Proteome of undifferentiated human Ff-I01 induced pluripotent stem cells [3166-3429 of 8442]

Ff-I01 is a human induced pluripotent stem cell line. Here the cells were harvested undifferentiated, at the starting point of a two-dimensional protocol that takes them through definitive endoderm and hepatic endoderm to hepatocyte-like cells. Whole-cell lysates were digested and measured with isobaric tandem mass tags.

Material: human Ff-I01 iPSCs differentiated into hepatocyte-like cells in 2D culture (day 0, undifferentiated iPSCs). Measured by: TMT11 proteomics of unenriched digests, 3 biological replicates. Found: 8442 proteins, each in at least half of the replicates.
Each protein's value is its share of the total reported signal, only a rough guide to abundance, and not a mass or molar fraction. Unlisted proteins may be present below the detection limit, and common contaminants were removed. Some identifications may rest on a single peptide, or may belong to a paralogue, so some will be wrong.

| symbol | share (ppm) | found in |
| --- | --- | --- |
| RNF114 | 39 | 3/3 |
| SLC12A2 | 39 | 3/3 |
| CNBP | 39 | 3/3 |
| TMEM126A | 38 | 3/3 |
| SPART | 38 | 3/3 |
| USP36 | 38 | 3/3 |
| NQO1 | 38 | 3/3 |
| KIAA0319L | 38 | 3/3 |
| NSMCE3 | 38 | 3/3 |
| MT-ATP8 | 38 | 3/3 |
| FAM162A | 38 | 3/3 |
| EPCAM | 38 | 3/3 |
| RDH11 | 38 | 3/3 |
| SCML2 | 38 | 3/3 |
| FRG1 | 38 | 3/3 |
| DAAM1 | 38 | 3/3 |
| GLUL | 38 | 3/3 |
| ABHD11 | 38 | 3/3 |
| TMEM214 | 38 | 3/3 |
| PEA15 | 38 | 3/3 |
| RIPK2 | 38 | 3/3 |
| NCBP3 | 38 | 3/3 |
| FAM177A1 | 38 | 3/3 |
| GGCX | 38 | 3/3 |
| ARMCX3 | 38 | 3/3 |
| SLC12A7 | 38 | 3/3 |
| DDX55 | 38 | 3/3 |
| CNOT7 | 38 | 3/3 |
| GATM | 38 | 3/3 |
| METTL14 | 38 | 3/3 |
| RBM45 | 38 | 3/3 |
| LEPREL2 | 38 | 3/3 |
| LACTB | 38 | 3/3 |
| PRPSAP1 | 38 | 3/3 |
| HERC2 | 38 | 3/3 |
| SHROOM2 | 38 | 3/3 |
| PPP4R1 | 38 | 3/3 |
| RREB1 | 37 | 3/3 |
| PLCG2 | 37 | 3/3 |
| TCF25 | 37 | 3/3 |
| MYO9B | 37 | 3/3 |
| GM2A | 37 | 3/3 |
| CHMP7 | 37 | 3/3 |
| MARK2 | 37 | 3/3 |
| GAN | 37 | 3/3 |
| SPINT1 | 37 | 3/3 |
| NDC1 | 37 | 3/3 |
| TARBP2 | 37 | 3/3 |
| CEP112 | 37 | 3/3 |
| GLE1 | 37 | 3/3 |
| POLR3E | 37 | 3/3 |
| ISCA2 | 37 | 3/3 |
| GOSR1 | 37 | 3/3 |
| NAV1 | 37 | 3/3 |
| KMT2D | 37 | 3/3 |
| EMC2 | 37 | 3/3 |
| NPC1 | 37 | 3/3 |
| METTL5 | 37 | 3/3 |
| OBSL1 | 37 | 3/3 |
| PURB | 37 | 3/3 |
| MAP3K4 | 37 | 3/3 |
| DCAF1 | 37 | 3/3 |
| ME1 | 37 | 3/3 |
| MRPL48 | 37 | 3/3 |
| DVL2 | 37 | 3/3 |
| MSH3 | 37 | 3/3 |
| ADO | 37 | 3/3 |
| LSM12 | 37 | 3/3 |
| CAB39 | 37 | 3/3 |
| PLGRKT | 37 | 3/3 |
| CHMP2A | 37 | 3/3 |
| ZNF622 | 37 | 3/3 |
| AAGAB | 37 | 3/3 |
| LZTFL1 | 37 | 3/3 |
| HDGFL3 | 37 | 3/3 |
| ALG1 | 37 | 3/3 |
| ATL3 | 37 | 3/3 |
| NKAP | 37 | 3/3 |
| INTS2 | 37 | 3/3 |
| THNSL1 | 37 | 3/3 |
| HMG20A | 37 | 3/3 |
| VPS41 | 37 | 3/3 |
| DDAH1 | 37 | 3/3 |
| NT5C2 | 37 | 3/3 |
| NDUFA11 | 36 | 3/3 |
| ARMCX2 | 36 | 3/3 |
| PDIA3 | 36 | 3/3 |
| PPM1F | 36 | 3/3 |
| TCF20 | 36 | 3/3 |
| WDR4 | 36 | 3/3 |
| TOMM5 | 36 | 3/3 |
| MRPL50 | 36 | 3/3 |
| MYL9 | 36 | 3/3 |
| GALE | 36 | 3/3 |
| ATAD2B | 36 | 3/3 |
| RABL3 | 36 | 3/3 |
| RHOG | 36 | 3/3 |
| STK38 | 36 | 3/3 |
| PHF14 | 36 | 3/3 |
| AAMDC | 36 | 3/3 |
| TACO1 | 36 | 3/3 |
| PNO1 | 36 | 3/3 |
| DNAJB5 | 36 | 3/3 |
| TBCC | 36 | 3/3 |
| LBR | 36 | 3/3 |
| LRCH3 | 36 | 3/3 |
| NDUFB4 | 36 | 3/3 |
| TLE1 | 36 | 3/3 |
| TUT4 | 36 | 3/3 |
| GET4 | 36 | 3/3 |
| ALG2 | 36 | 3/3 |
| MRPL33 | 36 | 3/3 |
| SRA1 | 36 | 3/3 |
| CNNM3 | 36 | 3/3 |
| PHYH | 36 | 3/3 |
| KIF1C | 36 | 3/3 |
| SCAF4 | 35 | 3/3 |
| RUFY3 | 35 | 3/3 |
| LEMD3 | 35 | 3/3 |
| ARFGAP3 | 35 | 3/3 |
| BRAT1 | 35 | 3/3 |
| CARS2 | 35 | 3/3 |
| CHEK2 | 35 | 3/3 |
| PTP4A2 | 35 | 3/3 |
| PPP1R21 | 35 | 3/3 |
| RRP8 | 35 | 3/3 |
| EHHADH | 35 | 3/3 |
| WRN | 35 | 3/3 |
| CCDC50 | 35 | 3/3 |
| NDUFAF1 | 35 | 3/3 |
| SCFD2 | 35 | 3/3 |
| GADD45GIP1 | 35 | 3/3 |
| UBE2R2 | 35 | 3/3 |
| RAB9A | 35 | 3/3 |
| PRRC2B | 35 | 3/3 |
| SUMF2 | 35 | 3/3 |
| SPC24 | 35 | 3/3 |
| DYNC2H1 | 35 | 3/3 |
| PRCC | 35 | 3/3 |
| CSRP1 | 35 | 3/3 |
| DHODH | 35 | 3/3 |
| RCOR3 | 35 | 3/3 |
| DR1 | 35 | 3/3 |
| PDK3 | 35 | 3/3 |
| ZNF451 | 35 | 3/3 |
| RPIA | 35 | 3/3 |
| FKBP7 | 35 | 3/3 |
| ATP5ME | 35 | 3/3 |
| PCDH1 | 35 | 3/3 |
| CDK4 | 35 | 3/3 |
| ASRGL1 | 35 | 3/3 |
| CRYM | 35 | 3/3 |
| RCOR1 | 35 | 3/3 |
| RRAGC | 34 | 3/3 |
| VWA9 | 34 | 3/3 |
| RHPN2 | 34 | 3/3 |
| CNOT10 | 34 | 3/3 |
| RBM15B | 34 | 3/3 |
| EZH2 | 34 | 3/3 |
| CCDC22 | 34 | 3/3 |
| TMEM43 | 34 | 3/3 |
| WRAP73 | 34 | 3/3 |
| PRPF39 | 34 | 3/3 |
| WIZ | 34 | 3/3 |
| GNAQ | 34 | 3/3 |
| OS9 | 34 | 3/3 |
| SPRYD4 | 34 | 3/3 |
| TSSC1 | 34 | 3/3 |
| KPNA1 | 34 | 3/3 |
| CCDC168 | 34 | 2/3 |
| SNAP29 | 34 | 3/3 |
| RBMXL1 | 34 | 3/3 |
| GPATCH8 | 34 | 3/3 |
| LIN7A | 34 | 3/3 |
| ARMC10 | 34 | 3/3 |
| UBE2A | 34 | 3/3 |
| PPIP5K2 | 34 | 3/3 |
| SCCPDH | 34 | 3/3 |
| SRPK2 | 34 | 3/3 |
| FNBP1 | 34 | 3/3 |
| TBC1D5 | 34 | 3/3 |
| ANKRD28 | 34 | 3/3 |
| AFG2A | 34 | 3/3 |
| RPP38 | 34 | 3/3 |
| RTKN | 34 | 3/3 |
| GPN1 | 34 | 3/3 |
| NUMBL | 34 | 3/3 |
| TIMELESS | 34 | 3/3 |
| ABCA1 | 34 | 3/3 |
| VPS13A | 34 | 3/3 |
| GSTM2 | 34 | 3/3 |
| NGLY1 | 34 | 3/3 |
| URB1 | 34 | 3/3 |
| PTPN9 | 34 | 3/3 |
| BPHL | 34 | 3/3 |
| RIOX2 | 34 | 3/3 |
| NUPL1 | 34 | 3/3 |
| COQ5 | 34 | 3/3 |
| POLR1G | 34 | 3/3 |
| STMN2 | 34 | 3/3 |
| MRPL23 | 34 | 3/3 |
| AUH | 34 | 3/3 |
| POLA1 | 34 | 3/3 |
| CDK7 | 34 | 3/3 |
| LSM7 | 34 | 3/3 |
| CEP63 | 33 | 3/3 |
| ACYP1 | 33 | 3/3 |
| VIPAS39 | 33 | 3/3 |
| SAP130 | 33 | 3/3 |
| FNBP4 | 33 | 3/3 |
| NFRKB | 33 | 3/3 |
| MMTAG2 | 33 | 3/3 |
| COG5 | 33 | 3/3 |
| PIGT | 33 | 3/3 |
| TERF2 | 33 | 3/3 |
| TRIP4 | 33 | 3/3 |
| PHLDB1 | 33 | 3/3 |
| GGPS1 | 33 | 3/3 |
| AAK1 | 33 | 3/3 |
| COMMD3-BMI1 | 33 | 3/3 |
| UQCC2 | 33 | 3/3 |
| MRPS28 | 33 | 3/3 |
| ARMC1 | 33 | 3/3 |
| SIRT5 | 33 | 3/3 |
| H3BN98 | 33 | 3/3 |
| ZC3H7B | 33 | 3/3 |
| EPN2 | 33 | 3/3 |
| C11orf68 | 33 | 3/3 |
| SVIL | 33 | 3/3 |
| MTX3 | 33 | 3/3 |
| ITM2C | 33 | 3/3 |
| KRI1 | 33 | 3/3 |
| PDZD11 | 33 | 3/3 |
| SCAMP1 | 33 | 3/3 |
| RBBP9 | 33 | 3/3 |
| KIF21A | 33 | 3/3 |
| SCO1 | 33 | 3/3 |
| MCCC1 | 33 | 3/3 |
| STXBP4 | 33 | 3/3 |
| POGLUT3 | 33 | 3/3 |
| HEBP2 | 33 | 3/3 |
| GOSR2 | 33 | 3/3 |
| ZDHHC13 | 33 | 3/3 |
| NSMCE4A | 33 | 3/3 |
| TMX3 | 33 | 3/3 |
| TM9SF1 | 33 | 3/3 |
| FAM114A1 | 33 | 3/3 |
| PEF1 | 33 | 3/3 |
| GFM2 | 33 | 3/3 |
| NAA35 | 33 | 3/3 |
| ARPIN | 33 | 3/3 |
| VPS11 | 33 | 3/3 |
| SALL2 | 33 | 3/3 |
| MTG1 | 33 | 3/3 |
| PI4K2A | 33 | 3/3 |
| SH3BP4 | 33 | 3/3 |
| DERPC | 33 | 3/3 |
| DPYSL4 | 33 | 3/3 |
| PKP4 | 33 | 3/3 |
| PPP1R18 | 32 | 3/3 |
| MRPS16 | 32 | 3/3 |
| EARS2 | 32 | 3/3 |
| BCS1L | 32 | 3/3 |
| BST2 | 32 | 3/3 |